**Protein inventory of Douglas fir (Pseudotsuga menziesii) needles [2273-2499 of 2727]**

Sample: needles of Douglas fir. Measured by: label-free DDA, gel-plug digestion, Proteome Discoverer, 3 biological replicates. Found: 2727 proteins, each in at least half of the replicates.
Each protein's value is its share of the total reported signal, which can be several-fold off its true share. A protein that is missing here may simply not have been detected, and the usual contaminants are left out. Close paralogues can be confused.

PSME_00019295-RA (probable inactive receptor kinase At2g26730): 9.2 ppm; PSME_00035372-RA (ATP sulfurylase 2): 9.2 ppm; PSME_00004056-RA (polypyrimidine tract-binding protein homolog 3 isoform X1): 9.1 ppm; PSME_00023872-RA (sucrose synthase 2): 9.1 ppm; PSME_00040829-RA (probable polygalacturonase): 9.1 ppm, detected in 2 of 3; PSME_00009192-RA (Coatomer subunit beta-1): 9.1 ppm; PSME_00015855-RA (probable histone H2A.2 isoform X2): 9.1 ppm, detected in 2 of 3; PSME_00008063-RA (coatomer subunit beta-1): 9.1 ppm; PSME_00023645-RA (SUMO-activating enzyme subunit 2): 9.1 ppm; PSME_00011256-RA (Chaperone binding,ATPase activators): 9.1 ppm, detected in 2 of 3; PSME_00019961-RA (Stearoy-ACP desaturase): 9.1 ppm.
PSME_00057035-RA (BAHD acyltransferase DCR): 9 ppm; PSME_00004919-RA (chaperone protein ClpB3, mitochondrial): 9 ppm; PSME_00011426-RA (SUN domain-containing protein 3 isoform X1): 9 ppm; PSME_00031278-RA (isoflavone reductase-like protein): 9 ppm; PSME_00031767-RA (Zinc finger and BTB domain-containing protein 11 isoform 2, partial): 9 ppm; PSME_00046196-RA (ADP,ATP carrier protein 2, chloroplastic): 8.9 ppm; PSME_00053056-RA (neurofilament heavy polypeptide-like): 8.9 ppm; PSME_00030516-RA (probable protein phosphatase 2C 9): 8.9 ppm; PSME_00043687-RA (eukaryotic initiation factor 4A-8): 8.9 ppm, detected in 2 of 3; PSME_00027399-RA (ketol-acid reductoisomerase, chloroplast precursor, putative): 8.9 ppm; PSME_00000424-RA (WD repeat-containing protein 43-like): 8.9 ppm.
PSME_00004074-RA (omega-hydroxypalmitate O-feruloyl transferase): 8.8 ppm; PSME_00013948-RA (fatty acyl-CoA reductase 2-like isoform X2): 8.8 ppm; PSME_00006420-RA (conserved oligomeric Golgi complex subunit 3): 8.8 ppm; PSME_00019076-RA (Uncharacterized protein TCM_025858): 8.7 ppm; PSME_00035325-RA (subtilisin-like protease): 8.7 ppm; PSME_00006308-RA (nuclear cap-binding protein subunit 1): 8.7 ppm; PSME_00047131-RA (mannan endo-1,4-beta-mannosidase 7-like): 8.7 ppm, detected in 2 of 3; PSME_00040139-RA (SEC12-like protein 1): 8.7 ppm; PSME_00031220-RA (Phosphosulfolactate synthase): 8.7 ppm; PSME_00016590-RA (pantothenate kinase 2 isoform X1): 8.6 ppm; PSME_00017714-RA (DEAD-box ATP-dependent RNA helicase 20): 8.6 ppm, detected in 2 of 3.
PSME_00026944-RA (zinc finger CCCH domain-containing protein 24): 8.6 ppm; PSME_00054456-RA (proline-, glutamic acid- and leucine-rich protein 1-like): 8.5 ppm, detected in 2 of 3; PSME_00042204-RA (ubiquitin-conjugating enzyme E2 4): 8.5 ppm; PSME_00046317-RA (Uncharacterized protein isoform 1): 8.5 ppm, detected in 2 of 3; PSME_00048048-RA (probable serine/threonine-protein kinase mps1): 8.5 ppm; PSME_00001669-RA (cysteine-type peptidase, putative): 8.5 ppm; PSME_00041418-RA (not_annotated): 8.4 ppm; PSME_00024357-RA (protein arginine N-methyltransferase PRMT10): 8.4 ppm; PSME_00005711-RA (not_annotated): 8.4 ppm, detected in 2 of 3; PSME_00011309-RA (putative serine carboxypeptidase-like 23): 8.3 ppm; PSME_00008345-RA (E3 ubiquitin-protein ligase RGLG2): 8.3 ppm.
PSME_00002442-RA (dolichyl-diphosphooligosaccharide--protein glycosyltransferase 48 kDa subunit): 8.3 ppm; PSME_00048085-RA (acetylglutamate kinase, chloroplastic isoform X3): 8.2 ppm; PSME_00028352-RA (seed biotin-containing protein SBP65): 8.2 ppm; PSME_00014444-RA (polyadenylate-binding protein RBP47B' isoform X2): 8.2 ppm; PSME_00010733-RA (trans-cinnamate 4-monooxygenase): 8.2 ppm, detected in 2 of 3; PSME_00034692-RA (DEAD-box ATP-dependent RNA helicase 37-like): 8.2 ppm; PSME_00045694-RA (caffeoylshikimate esterase): 8.1 ppm; PSME_00055729-RA (17.4 kDa class III heat shock protein): 8.1 ppm; PSME_00005897-RA (eukaryotic translation initiation factor 3 subunit J-like isoform X2): 8.1 ppm; PSME_00001722-RA (probable rhamnogalacturonate lyase B): 8.1 ppm; PSME_00019641-RA (guanine nucleotide-binding protein subunit beta-2): 8.1 ppm.
PSME_00029135-RA (probable linoleate 9S-lipoxygenase 5-like): 8 ppm; PSME_00012888-RA (COP9 signalosome complex subunit 1): 8 ppm; PSME_00014711-RA (cytochrome b-c1 complex subunit 7-2-like, partial): 8 ppm; PSME_00000034-RA (Plasma membrane): 8 ppm; PSME_00002903-RA (heparanase, putative): 8 ppm; PSME_00011509-RA (probable pyridoxal biosynthesis protein PDX1): 8 ppm; PSME_00002667-RA (FCH domain only protein 1-like): 8 ppm; PSME_00044862-RA (phosphoenolpyruvate carboxylase 4-like): 8 ppm; PSME_00002665-RA (poly): 8 ppm; PSME_00022759-RA (quinone oxidoreductase-like protein 2 homolog): 8 ppm; PSME_00023862-RA (NPL4-like protein 1): 8 ppm.
PSME_00003908-RA (1,2-dihydroxy-3-keto-5-methylthiopentene dioxygenase 2): 8 ppm; PSME_00017412-RA (26S proteasome non-ATPase regulatory subunit 9 isoform X1): 7.9 ppm, detected in 2 of 3; PSME_00043204-RA (aspartic proteinase nepenthesin-1): 7.9 ppm; PSME_00025892-RA (far upstream element-binding protein 1-like): 7.9 ppm; PSME_00031912-RA (bifunctional L-3-cyanoalanine synthase/cysteine synthase 2, mitochondrial isoform X1): 7.9 ppm; PSME_00025131-RA (uncharacterized acetyltransferase At3g50280-like): 7.9 ppm; PSME_00020958-RA (actin-7-like): 7.9 ppm; PSME_00000738-RA (leucine--tRNA ligase, cytoplasmic): 7.9 ppm; PSME_00041933-RA (probable bifunctional riboflavin biosynthesis protein RIBA 1, chloroplastic): 7.9 ppm; PSME_00006764-RA (short-chain dehydrogenase reductase 2a-like): 7.8 ppm, detected in 2 of 3; PSME_00056043-RA (BAHD acyltransferase DCR): 7.8 ppm.
PSME_00026521-RA (E3 ubiquitin-protein ligase RING1-like): 7.8 ppm, detected in 2 of 3; PSME_00002229-RA (60S ribosomal protein L13a-4): 7.8 ppm; PSME_00011959-RA (ER membrane protein complex subunit 4): 7.8 ppm; PSME_00024754-RA (probable beta-D-xylosidase 7): 7.8 ppm; PSME_00004877-RA (GDSL esterase/lipase 2-like): 7.8 ppm; PSME_00022329-RA (omega-hydroxypalmitate O-feruloyl transferase): 7.7 ppm; PSME_00017755-RA (DAG protein, chloroplastic): 7.7 ppm; PSME_00025338-RA (threonine dehydratase biosynthetic, chloroplastic): 7.7 ppm; PSME_00036347-RA (dnaJ homolog subfamily B member 13-like): 7.6 ppm, detected in 2 of 3; PSME_00003831-RA (formin-1 isoform X1): 7.6 ppm; PSME_00000579-RA (clustered mitochondria protein isoform X1): 7.6 ppm, detected in 2 of 3.
PSME_00042741-RA (RAB GTPase B1C isoform 1): 7.6 ppm; PSME_00047031-RA (ras-related protein Rab11A): 7.6 ppm; PSME_00015395-RA (Coatomer subunit beta-1): 7.6 ppm; PSME_00053391-RA (Nitroreductase family protein isoform 1): 7.6 ppm; PSME_00017913-RA (acyl-CoA-binding domain-containing protein 4-like isoform X2): 7.5 ppm; PSME_00006946-RA (caffeoyl-CoA O-methyltransferase): 7.5 ppm, detected in 2 of 3; PSME_00015026-RA (UDP-glucuronic acid decarboxylase 5): 7.5 ppm; PSME_00042009-RA (beta-D-xylosidase 4): 7.5 ppm; PSME_00045229-RA (GDSL esterase/lipase At3g26430-like): 7.5 ppm; PSME_00045246-RA (glycogen phosphorylase 1): 7.5 ppm; PSME_00029376-RA (lipoxygenase 6, chloroplastic): 7.5 ppm.
PSME_00013250-RA (heterogeneous nuclear ribonucleoprotein Q isoform X2): 7.5 ppm; PSME_00049328-RA (peroxidase 4-like): 7.4 ppm; PSME_00001062-RA (aspartate carbamoyltransferase, chloroplastic): 7.4 ppm; PSME_00047503-RA (2-methylene-furan-3-one reductase-like): 7.4 ppm; PSME_00005856-RA (60S ribosomal protein L8): 7.4 ppm; PSME_00013834-RA (probable glutamate dehydrogenase 3): 7.4 ppm; PSME_00022495-RA (heterogeneous nuclear ribonucleoprotein 1-like isoform X1): 7.4 ppm; PSME_00049782-RA (protein STABILIZED1): 7.4 ppm; PSME_00000506-RA (elongation factor G-2, mitochondrial): 7.4 ppm, detected in 2 of 3; PSME_00005463-RA (extensin): 7.4 ppm, detected in 2 of 3; PSME_00009109-RA (dynamin-related protein 3A-like): 7.3 ppm.
PSME_00001975-RA (catalase isozyme 1-like): 7.3 ppm, detected in 2 of 3; PSME_00005678-RA (alpha-galactosidase): 7.3 ppm; PSME_00016123-RA (IAA-amino acid hydrolase ILR1-like 6): 7.3 ppm; PSME_00027179-RA (heterogeneous nuclear ribonucleoprotein A1, A2/B1 homolog): 7.3 ppm, detected in 2 of 3; PSME_00023140-RA (purple acid phosphatase 23 isoform X2): 7.2 ppm; PSME_00038632-RA (ribosomal L1 domain-containing protein 1 isoform X1): 7.2 ppm; PSME_00038464-RA (ER membrane protein complex subunit 8/9 homolog): 7.2 ppm; PSME_00010402-RA (serine carboxypeptidase-like 42): 7.2 ppm; PSME_00034630-RA (signal recognition particle subunit SRP72): 7.2 ppm; PSME_00008322-RA (probable pectinesterase/pectinesterase inhibitor 51): 7.2 ppm; PSME_00019330-RA (reticulon-like protein B1): 7.1 ppm.
PSME_00031210-RA (protein EARLY RESPONSIVE TO DEHYDRATION 15-like): 7.1 ppm; PSME_00054126-RA ((-)-germacrene D synthase-like): 7.1 ppm; PSME_00013478-RA (SEC12-like protein 2): 7.1 ppm; PSME_00019374-RA (vacuolar protein sorting-associated protein VTA1 homolog): 7.1 ppm; PSME_00008851-RA (endoglucanase 6): 7.1 ppm; PSME_00002297-RA (enolase 1-like): 7.1 ppm; PSME_00047615-RA (phosphopantothenate--cysteine ligase 2): 7 ppm; PSME_00042189-RA (ras-related protein RABH1e-like): 7 ppm, detected in 2 of 3; PSME_00043767-RA (not_annotated): 7 ppm; PSME_00048886-RA (E3 ubiquitin ligase): 6.9 ppm, detected in 2 of 3; PSME_00011437-RA (small heat shock protein, chloroplastic): 6.9 ppm.
PSME_00041964-RA (probable tocopherol O-methyltransferase, chloroplastic): 6.9 ppm, detected in 2 of 3; PSME_00010325-RA (probable 3-hydroxyacyl-CoA dehydrogenase F54C8.1): 6.9 ppm; PSME_00038357-RA (peroxidase 55-like): 6.8 ppm, detected in 2 of 3; PSME_00005486-RA (E3 UFM1-protein ligase 1 homolog isoform X2): 6.8 ppm; PSME_00017996-RA (CUGBP Elav-like family member 5): 6.8 ppm, detected in 2 of 3; PSME_00019531-RA (LOW QUALITY PROTEIN: probable alkaline/neutral invertase D): 6.8 ppm, detected in 2 of 3; PSME_00042227-RA (cytochrome c1-2, heme protein, mitochondrial): 6.8 ppm, detected in 2 of 3; PSME_00050096-RA (probable xyloglucan endotransglucosylase/hydrolase protein B): 6.8 ppm, detected in 2 of 3; PSME_00027822-RA (ranBP2-type zinc finger protein At1g67325-like): 6.8 ppm; PSME_00004225-RA (probable pre-mRNA-splicing factor ATP-dependent RNA helicase): 6.8 ppm; PSME_00036308-RA (basic 7S globulin 2 precursor small subunit, putative): 6.7 ppm.
PSME_00011738-RA (outer envelope protein 64, mitochondrial): 6.7 ppm; PSME_00039787-RA (not_annotated): 6.7 ppm, detected in 2 of 3; PSME_00035998-RA (ras-related protein Rab11C): 6.7 ppm; PSME_00030715-RA (developmentally-regulated G-protein 2): 6.7 ppm, detected in 2 of 3; PSME_00008449-RA (ubiquitin-conjugating enzyme E2 variant 1D-like): 6.6 ppm, detected in 2 of 3; PSME_00014395-RA (ATPase 10, plasma membrane-type): 6.6 ppm; PSME_00046864-RA (cell division cycle 5-like protein): 6.6 ppm; PSME_00032049-RA (NADH dehydrogenase): 6.6 ppm; PSME_00020679-RA (glutamate--tRNA ligase, cytoplasmic): 6.6 ppm; PSME_00019626-RA (multicopper oxidase LPR2-like): 6.5 ppm; PSME_00055903-RA (serine/threonine-protein phosphatase 6 regulatory ankyrin repeat subunit B-like): 6.5 ppm, detected in 2 of 3.
PSME_00036022-RA (ras-related protein RABA2a): 6.5 ppm; PSME_00015567-RA (acid phosphatase survival protein SurE): 6.5 ppm; PSME_00056585-RA (probable indole-3-acetic acid-amido synthetase GH3.5): 6.5 ppm; PSME_00020528-RA (probable protein phosphatase 2C 9 isoform X1): 6.5 ppm; PSME_00036265-RA (UDP-glycosyltransferase 72B1-like): 6.5 ppm; PSME_00019171-RA (purple acid phosphatase 3-like isoform X1): 6.5 ppm; PSME_00011313-RA (uncharacterized Rho GTPase-activating protein At5g61530 isoform X2): 6.5 ppm; PSME_00056175-RA (translocase of chloroplast 120, chloroplastic-like isoform X1): 6.4 ppm; PSME_00036654-RA (uncharacterized transmembrane protein DDB_G0289901): 6.4 ppm; PSME_00037875-RA (protein DJ-1 homolog B): 6.4 ppm; PSME_00015903-RA (eukaryotic translation initiation factor 4G): 6.4 ppm, detected in 2 of 3.
PSME_00019645-RA (BSD domain-containing protein, putative isoform 1): 6.4 ppm; PSME_00034634-RA (dolichyl-diphosphooligosaccharide--protein glycosyltransferase subunit STT3B): 6.4 ppm; PSME_00008869-RA (linoleate 9S-lipoxygenase 5, chloroplastic-like): 6.4 ppm, detected in 2 of 3; PSME_00005312-RA (proteinaceous RNase P 1, chloroplastic/mitochondrial-like): 6.4 ppm; PSME_00006933-RA (polyadenylate-binding protein RBP47 isoform X2): 6.3 ppm; PSME_00022177-RA (4-coumarate--CoA ligase 2 isoform X1): 6.3 ppm, detected in 2 of 3; PSME_00033686-RA (Xyloglucan endotransglucosylase/hydrolase protein 32 isoform 1): 6.3 ppm; PSME_00012569-RA (Chain A family protein): 6.2 ppm; PSME_00012184-RA (kinesin-13A): 6.2 ppm; PSME_00041249-RA (not_annotated): 6.2 ppm; PSME_00021754-RA (putative methyltransferase DDB_G0268948): 6.2 ppm, detected in 2 of 3.
PSME_00001420-RA (tryptophan--tRNA ligase, cytoplasmic): 6.2 ppm; PSME_00049513-RA (growth-regulating factor): 6.2 ppm; PSME_00005341-RA (chaperone protein ClpB1): 6.1 ppm; PSME_00001632-RA (exocyst complex component EXO70A1): 6.1 ppm; PSME_00056615-RA (arogenate dehydratase/prephenate dehydratase 6, chloroplastic-like): 6.1 ppm; PSME_00032391-RA (exocyst complex component SEC10): 6.1 ppm, detected in 2 of 3; PSME_00003185-RA (WPP domain-interacting protein 2): 6.1 ppm, detected in 2 of 3; PSME_00006819-RA (purple acid phosphatase 23): 6.1 ppm, detected in 2 of 3; PSME_00006327-RA (3-dehydrosphinganine reductase TSC10A-like): 6.1 ppm, detected in 2 of 3; PSME_00000131-RA (ATP-dependent Clp protease ATP-binding subunit clpA homolog CD4B, chloroplastic): 6.1 ppm; PSME_00000653-RA (catalytic, putative): 6 ppm.
PSME_00008062-RA (actin-depolymerizing factor 7-like): 6 ppm; PSME_00020924-RA (probable cytosolic iron-sulfur protein assembly protein CIAO1 homolog isoform X2): 6 ppm; PSME_00018749-RA (LOW QUALITY PROTEIN: GMP synthase): 6 ppm, detected in 2 of 3; PSME_00044511-RA (UBP1-associated protein 2C): 6 ppm; PSME_00003741-RA (mitochondrial outer membrane import complex protein METAXIN): 6 ppm; PSME_00005373-RA (endophilin-A1): 6 ppm; PSME_00015569-RA (4-coumarate--CoA ligase 2): 5.9 ppm, detected in 2 of 3; PSME_00055932-RA (poly(rC)-binding protein 1-like): 5.9 ppm; PSME_00030936-RA (Cellulase protein): 5.9 ppm; PSME_00056337-RA (splicing factor 3B subunit 1): 5.9 ppm; PSME_00010664-RA (polypyrimidine tract-binding protein homolog 1-like isoform X1): 5.9 ppm.
PSME_00007302-RA (In2-1 protein): 5.8 ppm; PSME_00015702-RA (probable trans-2-enoyl-CoA reductase, mitochondrial): 5.8 ppm; PSME_00047572-RA (caleosin isoform X1): 5.8 ppm; PSME_00027085-RA (double-stranded RNA-binding protein 1-like): 5.8 ppm; PSME_00030838-RA (probable carboxylesterase 8-like): 5.7 ppm; PSME_00021528-RA (cytochrome b5): 5.7 ppm; PSME_00041868-RA (LIM domain-containing protein WLIM2b isoform X1): 5.7 ppm, detected in 2 of 3; PSME_00024263-RA (mucin-19-like isoform X2): 5.7 ppm; PSME_00038014-RA (protein couch potato-like): 5.7 ppm, detected in 2 of 3; PSME_00015945-RA (beta-amylase 1, chloroplastic): 5.7 ppm; PSME_00042934-RA (FAS-associated factor 2): 5.6 ppm.
PSME_00019388-RA (nascent polypeptide-associated complex subunit alpha-like protein 1): 5.6 ppm, detected in 2 of 3; PSME_00033380-RA (peroxidase 4-like): 5.6 ppm; PSME_00027180-RA (peptidyl-prolyl cis-trans isomerase FKBP53): 5.6 ppm, detected in 2 of 3; PSME_00014934-RA (aspartic proteinase Asp1): 5.5 ppm, detected in 2 of 3; PSME_00022970-RA (superkiller viralicidic activity 2-like 2): 5.5 ppm; PSME_00002379-RA (protein PAT1 homolog 1-like isoform X1): 5.5 ppm, detected in 2 of 3; PSME_00039681-RA (Nucleotide-diphospho-sugar transferase family protein): 5.5 ppm, detected in 2 of 3; PSME_00015051-RA (uncharacterized membrane protein At1g16860-like): 5.5 ppm, detected in 2 of 3; PSME_00018767-RA (acetyl-CoA carboxylase beta subunit (chloroplast)): 5.5 ppm, detected in 2 of 3; PSME_00025034-RA (phosphoribosylamine--glycine ligase): 5.5 ppm; PSME_00024735-RA (UDP-arabinopyranose mutase 1): 5.4 ppm, detected in 2 of 3.
PSME_00012425-RA (ubiquitin fusion degradation protein 1 homolog isoform X2): 5.4 ppm; PSME_00057055-RA (LOW QUALITY PROTEIN: H/ACA ribonucleoprotein complex subunit 4-like): 5.4 ppm, detected in 2 of 3; PSME_00007239-RA (ubiquitin-conjugating enzyme 25, E2-like protein): 5.4 ppm; PSME_00021154-RA (E3 ubiquitin-protein ligase KEG-like isoform X2): 5.4 ppm; PSME_00002244-RA (Localized to the inner membrane of the chloroplast): 5.4 ppm, detected in 2 of 3; PSME_00000872-RA (mitochondrial fission 1 protein A): 5.3 ppm; PSME_00011841-RA (LOW QUALITY PROTEIN: triacylglycerol lipase 2-like): 5.3 ppm, detected in 2 of 3.